## Schizosaccharomyces pombe pob1 – Protein pob1

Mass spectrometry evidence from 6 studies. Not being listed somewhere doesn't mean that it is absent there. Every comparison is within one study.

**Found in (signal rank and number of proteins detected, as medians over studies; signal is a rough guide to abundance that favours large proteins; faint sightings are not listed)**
- cultured cells: rank 1100 of 2400 (4 studies, 800 to 1300)

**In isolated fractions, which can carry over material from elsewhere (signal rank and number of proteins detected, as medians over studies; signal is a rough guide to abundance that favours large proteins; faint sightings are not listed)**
- cultured cells, culture medium: rank 380 of 2800 (1 study)

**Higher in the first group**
- thiamine (4 h, slp1 repression) vs 0 h — fission yeast p41-nmt1:slp1 cells grown in EMM — 1.5-fold (n=4)
- thiamine (5 h, slp1 repression) vs 0 h — fission yeast p41-nmt1:slp1 cells grown in EMM — 1.7-fold (n=4)
- thiamine (6 h, slp1 repression) vs 0 h — fission yeast p41-nmt1:slp1 cells grown in EMM — 1.7-fold (n=4)
- phosphate-free medium for 8 h vs before starvation — Schizosaccharomyces pombe whole-cell lysates — 1.4-fold
- phosphate-free medium for 12 h vs before starvation — Schizosaccharomyces pombe whole-cell lysates — 1.5-fold
- phosphate-free medium for 24 h vs before starvation — Schizosaccharomyces pombe whole-cell lysates — 1.6-fold

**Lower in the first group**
- phosphate starvation for 12 h vs phosphate-replete medium — culture medium of Schizosaccharomyces pombe cells grown in defined synthetic medium for 12 h — 1.5-fold (n=3)